Heatr1 HEAT repeat-containing protein 1 in Mus musculus

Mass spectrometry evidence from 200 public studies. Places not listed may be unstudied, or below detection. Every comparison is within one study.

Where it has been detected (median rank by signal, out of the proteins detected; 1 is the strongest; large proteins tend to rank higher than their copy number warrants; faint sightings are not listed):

Th17 cells — #66 of 6000 (1 study)
N9 microglia — #92 of 6300 (1 study)
ML-1 cells — #160 of 7000 (1 study)
MH22a cells — #180 of 6300 (1 study)
LLC cells — #160 of 5500 (1 study)
NSC-34 cells — #200 of 6300 (1 study)
lymph node T cells — #230 of 7000 (1 study)
Th2 cells — #360 of 7200 (2 studies, 170 to 550)
gastruloids — #310 of 5000 (1 study)
kidney tubules — #390 of 6100 (2 studies, 380 to 400)
activated B cells — #470 of 7800 (2 studies, 400 to 540)
embryonic stem cells — #420 of 4900 (15 studies, middle half 330 to 740)
Ba/F3 cells — #430 of 4900 (3 studies, 420 to 530)
fibroblasts — #500 of 6400 (2 studies, 460 to 530)
hepatoma cells — #610 of 8600 (1 study)
embryo — #520 of 5700 (1 study)
cytotoxic T cells — #590 of 6600 (5 studies, 560 to 940)
blood progenitor cells — #820 of 8300 (1 study)
somites — #810 of 7500 (1 study)
anterior presomitic mesoderm — #820 of 7500 (1 study)
LM3 cells — #740 of 5800 (1 study)
kidney medullary cells — #640 of 4200 (1 study)
CGR8 cells — #770 of 6000 (1 study)
head — #760 of 5800 (1 study)
small intestine epithelium — #700 of 4900 (1 study)
spermatogonia — #690 of 4600 (1 study)
B cells — #800 of 6000 (3 studies, 140 to 1400)
AML cells — #780 of 5600 (1 study)
spleen B cells — #810 of 5900 (2 studies, 700 to 930)
cortical astrocytes — #890 of 6500 (1 study)
CD4+ T cells — #960 of 7100 (7 studies, 270 to 1500)
posterior presomitic mesoderm — #1000 of 7400 (1 study)
T cells — #870 of 5100 (2 studies, 620 to 1100)
embryonic fibroblasts — #990 of 6400 (11 studies, middle half 560 to 1900)
dendritic cells — #290 of 560 (1 study)
retinal progenitor cells — #860 of 4700 (1 study)
Hoxb8 progenitor cells — #860 of 4800 (1 study)
B16 cells — #950 of 5600 (1 study)
CD8+ T cells — #1000 of 6500 (9 studies, middle half 420 to 1400)
naive CD8+ T cells — #910 of 4700 (2 studies, 770 to 1000)
pancreas — #1300 of 7900 (1 study)
preCFU-E bone marrow progenitors — #1000 of 4400 (1 study)
MIN6 cells — #1400 of 8300 (1 study)
IMG microglial cells — #1400 of 7700 (2 studies, 1100 to 1600)
pluripotent stem cells — #1300 of 7000 (1 study)
pre-B cells — #910 of 3100 (1 study)
BV-2 cells — #1300 of 6000 (3 studies, 760 to 2700)
cancer-associated fibroblasts — #1300 of 5500 (1 study)
Pfa1 cells — #1100 of 4100 (1 study)
hepatocytes — #1500 of 7100 (2 studies, 670 to 2300)
spinal cord stem cell cultures — #1200 of 4900 (1 study)
neocortex — #1400 of 5100 (1 study)
preMegE bone marrow progenitors — #1300 of 4200 (1 study)
pancreatic cancer cells — #1700 of 7100 (1 study)
primary neurons — #1900 of 9200 (1 study)
intestinal epithelial cells — #1800 of 7300 (1 study)
bEnd.3 cells — #1600 of 5600 (1 study)
primary myoblasts — #1500 of 5000 (2 studies, 560 to 2500)
C2C12 cells — #1700 of 6100 (2 studies, 1400 to 2000)
mIMCD-3 cells — #1500 of 4700 (1 study)
hematopoietic progenitor cells — #1800 of 6600 (1 study)
lung tumor-derived cells — #960 of 1800 (1 study)
bone marrow inflammatory monocytes — #1900 of 6700 (1 study)
naive CD4+ T cells — #1300 of 3100 (1 study)
thymus — #2100 of 8000 (1 study)
lung fibroblasts — #2000 of 7100 (1 study)
AML12 cells — #1500 of 3900 (2 studies, 1300 to 1800)
osteoclasts — #1400 of 3400 (1 study)
marginal zone B cells — #1700 of 4900 (1 study)
splenic marginal zone B cells — #1700 of 4900 (1 study)
skin fibroblasts — #1900 of 5400 (1 study)
liver sinusoidal endothelial cells — #2100 of 6500 (1 study)
bone marrow-derived macrophages — #2100 of 6100 (3 studies, 1100 to 3800)
CT26 cells — #1200 of 2100 (1 study)
intestinal crypts — #1800 of 4100 (1 study)
glomeruli — #2800 of 9700 (1 study)
neural stem cells — #1700 of 3400 (1 study)
cortical neurons — #2400 of 6000 (3 studies, 1900 to 3500)
testis — #2600 of 7200 (3 studies, 1800 to 5700)
preosteoclasts — #2300 of 5600 (1 study)
liver — #2600 of 6500 (15 studies, middle half 2400 to 3200)
bone marrow — #3000 of 7600 (2 studies, 2500 to 3500)
forebrain — #3000 of 7600 (1 study)
podocytes — #3000 of 7400 (1 study)
induced regulatory T cells — #2200 of 3800 (1 study)
Hoxb8-derived neutrophils — #2300 of 3900 (1 study)
kidney — #3100 of 7500 (4 studies, 2500 to 5300)
pancreatic epithelial cells — #2700 of 5400 (1 study)
mini-oocytes — #2900 of 6000 (1 study)
spleen — #3300 of 7900 (4 studies, 2100 to 3500)
iKras PDAC cells — #2700 of 5100 (1 study)
ileum — #3000 of 6100 (1 study)
heart — #3000 of 6200 (2 studies, 2500 to 3500)
splenic red pulp macrophages — #3200 of 6400 (1 study)
microglia — #3400 of 7000 (1 study)
lineage-negative bone marrow cells — #2600 of 4000 (1 study)
kidney glomerulus — #3800 of 8800 (1 study)
bone marrow monocytes — #2600 of 4100 (1 study)
small intestine — #3000 of 5200 (1 study)
pancreatic islets — #3500 of 7000 (2 studies, 3300 to 3700)
proximal colon — #3200 of 5900 (1 study)
distal colon — #3300 of 6000 (1 study)
neural progenitor cells — #3400 of 6300 (1 study)
femur — #3400 of 6200 (1 study)
large intestine — #3700 of 7300 (1 study)
adipose tissue — #3500 of 6500 (1 study)
gonadal white adipocytes — #3800 of 7600 (1 study)
spinal cord neural stem cells — #3400 of 5400 (1 study)
lung — #3800 of 6300 (7 studies, 2800 to 5600)
forearm bone — #3800 of 6400 (1 study)
thalamus — #4600 of 8800 (1 study)
pelvis — #3900 of 6100 (1 study)
cerebral cortex — #4800 of 8600 (1 study)
brain — #4100 of 6000 (3 studies, 3700 to 5200)
subcutaneous white adipose tissue — #4200 of 6100 (1 study)
stomach — #4900 of 7700 (3 studies, 3200 to 5400)
peritoneal macrophages — #4700 of 6800 (1 study)
intestine — #5300 of 8000 (1 study)

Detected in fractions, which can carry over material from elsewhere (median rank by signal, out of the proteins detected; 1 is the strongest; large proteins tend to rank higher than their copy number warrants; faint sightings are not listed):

embryonic stem cells, chromatin — #74 of 3500 (5 studies, 61 to 300)
epiblast stem cells, chromatin — #150 of 4000 (1 study)
early differentiated embryonic stem cells, chromatin — #170 of 4200 (1 study)
pluripotent stem cells, chromatin — #240 of 5600 (1 study)
embryonic stem cells, nuclear extract — #280 of 3800 (1 study)
C2C12 cells, nucleus — #400 of 5800 (1 study)
leptotene/zygotene spermatocytes, chromatin — #230 of 1700 (1 study)
stem cells, chromatin — #420 of 4600 (1 study)
forebrain excitatory neurons, nucleus — #300 of 2100 (1 study)
brown adipocytes, mitochondria — #450 of 3200 (1 study)
embryonic stem cells, nucleus — #590 of 4200 (3 studies, 120 to 1100)
liver, pericentric heterochromatin — #560 of 2100 (1 study)
embryonic fibroblasts, chromatin gradient fraction 2 — #570 of 1900 (1 study)
pancreas, soluble fraction — #840 of 4000 (1 study)
mesothelial cells, membranes — #1200 of 6000 (1 study)
brain endothelial cells, extracellular vesicles — #1300 of 4900 (1 study)

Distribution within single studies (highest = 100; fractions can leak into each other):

BV-2 cells 100, microglia 55, cultured microglia 15

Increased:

primary B cells from mouse lymph nodes, activated in culture | LPS + IL-4 stimulation vs naive | 4.5x (n=3)
primary B cells from mouse lymph nodes | activated vs naive | 3.2x (n=3)
CD19+ B cells sorted from lymph nodes of adult C57BL/6 mice | LPS and IL-4 (24 h) vs naive | 2.7x (n=3)
splenic CD23+ B cells from mice, purified and stimulated in vitro | TLR9 ligand added vs none, in wild-type B cells stimulated with anti-IgM and anti-CD40 | 1.4x (n=4)
splenic CD23+ B cells from mice, purified and stimulated in vitro | TLR9 ligand added vs none, in Rock1 knockout B cells stimulated with anti-IgM and anti-CD40 | 1.4x (n=4)
B cells purified from lymph nodes of adult C57BL/6 mice | anti-CD40 + IL-4 (40 h) vs naive | 2.3x (n=3)
B cells purified from lymph nodes of adult C57BL/6 mice | anti-IgM (40 h) vs naive | 2.3x (n=3)
B cells purified from lymph nodes of adult C57BL/6 mice | anti-IgM + anti-CD40 (40 h) vs naive | 2.8x (n=3)
B cells purified from lymph nodes of adult C57BL/6 mice | anti-IgM + anti-CD40 + IL-4 (40 h) vs naive | 2.7x (n=3)
B cells purified from lymph nodes of adult C57BL/6 mice | anti-IgM + IL-4 (40 h) vs naive | 2.4x (n=3)
flow-sorted bone marrow neutrophils of adult mice | Candida albicans infection (5 days) vs PBS injection | quantified only in C. albicans infected (n=3)
CD8+ T cells from wild-type mice | CD3/CD28 stimulation for 48 h vs not stimulated, Foxk1 knockout | 1.8x (n=4)
mouse embryonic fibroblasts and early iPSC colonies during reprogramming with Yamanaka factors | CYLD-deficient vs wild-type, day 3 of reprogramming | 1.9x (n=3)
mouse embryonic fibroblasts and early iPSC colonies during reprogramming with Yamanaka factors | CYLD-deficient vs wild-type, day 4 of reprogramming | 2.3x (n=3)
mouse embryonic fibroblasts and early iPSC colonies during reprogramming with Yamanaka factors | day 3 vs day 0 of reprogramming, CYLD-deficient | 2x (n=3)
forepaws of mice | RDEB vs wild type, 3-4 weeks old | quantified only in RDEB 4 wk (n=3)
intestinal epithelial cells isolated from the colon of mice | wild-type Citrobacter rodentium infection vs uninfected | 2.1x (n=2)
mouse MBEC4 brain microvascular endothelial cells | low arginine vs normal arginine medium, both with DMSO | 1.8x (n=3)
mouse MBEC4 brain microvascular endothelial cells | low arginine vs normal arginine medium, both with GCN2iB | 1.9x (n=3)
naive CD4+ T cells purified from spleens of mice | 24 h activation with anti-CD3/CD28 vs resting, young mice | 4x (n=3)

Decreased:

splenic follicular B cells from mice, sorted and activated in culture with anti-IgM and IL-4 for 24 h | Myc knockout vs control | 1.8x (n=3)
brain of C57BL/6J mice | 4 weeks vs 1 week of age | 2.6x (n=9)
mouse EPP2 pancreatic cancer cells with doxycycline-induced Cas9 | Elp3 knockout vs control, both with 50 nM rapamycin | 1.7x (n=5)
mouse EPP2 pancreatic cancer cells with doxycycline-induced Cas9 | 50 nM rapamycin (40 h) vs DMSO in Ctu1 knockout cells | 1.7x (n=5)
mouse EPP2 pancreatic cancer cells with doxycycline-induced Cas9 | 50 nM rapamycin (40 h) vs DMSO in Elp3 knockout cells | 1.9x (n=5)
mouse HL-1 cardiomyocyte cells | hypoxia (10% O2) 48 h vs normoxia | 4x (n=3)
neutrophils differentiated from mouse Hoxb8 cells for 4 days vs mouse Hoxb8 cell-derived progenitors, before differentiation | day 4 neutrophils vs day 0 progenitors, control cells | 3.7x (n=3)
kidney of C57BL/6J mice | 4 weeks vs 1 week of age | 2.1x (n=10)
mouse kidney medullary (KM) cells | ethanol vs untreated, in wild-type cells | 1.8x (n=3)
liver of mice | high-fat diet vs low-fat diet | 1.6x (n=5)
neocortex lysate of CD-1 mice | E15.5 vs E14 | 1.5x (n=3)
oocytes isolated from mouse ovaries | postnatal day 5 vs day 2 | 1.5x (n=6)
primary myoblasts isolated from mouse gastrocnemius muscle and expanded in culture | ERK inhibitor (24 h) vs DMSO | 2.1x (n=3)

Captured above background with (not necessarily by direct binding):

anti-GFP pull-downs from nuclear extracts of mouse E14 embryonic stem cells | Mta2-GFP pull-down vs untagged control pull-down, both after Mbd3 deletion | quantified only in Mta2 bait Mbd3 deleted (n=3, technical repeats)
phagosome lumen proximity-labeling pull-downs from immortalized mouse bone marrow-derived macrophages | HRP-coated E. coli phagosome labeling vs unlabeled E. coli control | 2.2x (n=3)
oligo-dT pull-downs of mRNA-bound proteins from mouse mIMCD-3 cells | UV-crosslinked vs non-crosslinked oligo-dT pull-down, normoxia | 4.4x (n=4)
oligo-dT pull-downs of mRNA-bound proteins from mouse mIMCD-3 cells | UV-crosslinked vs non-crosslinked oligo-dT pull-down, hypoxia | 5.5x (n=3)
anti-FLAG pull-downs from nuclear extracts of mouse P19 cells expressing Trnp1 | FLAG-Trnp1 pull-down vs untagged Trnp1 control | 2.9x (n=3)

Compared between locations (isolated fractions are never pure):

Mus musculus bone marrow monocytes | CD11b-high vs CD11b-low precursors, both from control mice | 1.8x lower (n=4)
Mus musculus | brain capillary fraction vs whole brain lysate | 3.4x higher (n=4)
Mus musculus nuclear extract | kidney vs liver, ZT4 | 3.4x lower (n=3)
Mus musculus nuclear extract | kidney vs liver, ZT7 | 3x lower (n=3)
Mus musculus nuclear extract | kidney vs liver, ZT10 | 2.5x lower (n=3)
Mus musculus | liver vs brain | 2.2x higher (n=2)
Mus musculus | liver vs brain | 1.3x higher (n=2)
Mus musculus nuclear extract | lung vs liver, ZT7 | 12x lower (n=3)
Mus musculus nuclear extract | lung vs liver, ZT10 | 2.4x lower (n=3)